PC 18:0_17:0

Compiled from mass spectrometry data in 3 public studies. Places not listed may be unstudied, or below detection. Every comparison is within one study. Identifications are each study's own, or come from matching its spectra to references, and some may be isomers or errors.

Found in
  skeletal muscle (Danio rerio)  1 study
  MIA PaCa-2 cells (Homo sapiens)  1 study
  bone marrow-derived macrophages (Mus musculus)  1 study